Title: METAP1 Methionine aminopeptidase 1 in Gallus gallus

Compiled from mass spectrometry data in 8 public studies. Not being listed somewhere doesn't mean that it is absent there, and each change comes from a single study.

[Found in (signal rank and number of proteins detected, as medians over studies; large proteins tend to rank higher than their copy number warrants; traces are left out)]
- midbrain	no. 630 of 5800 (1 study)
- DT40 cells	no. 700 of 5100 (2 studies, 420 to 990)
- bursa of Fabricius (Gallus gallus with Reticuloendotheliosis virus)	no. 900 of 5600 (1 study)
- egg tooth	no. 680 of 1400 (1 study)
- upper beak epithelium	no. 820 of 1500 (1 study)
- DF-1 cells	no. 1200 of 2800 (1 study)
- DF-1 cells (Gallus gallus with Infectious bursal disease virus)	no. 1400 of 2900 (1 study)
- liver	no. 2200 of 5300 (1 study)
- brain	no. 3000 of 6300 (1 study)

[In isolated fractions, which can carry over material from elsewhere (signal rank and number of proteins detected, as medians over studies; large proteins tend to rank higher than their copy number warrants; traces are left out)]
- DT40 cells, chromatin	no. 690 of 4200 (1 study)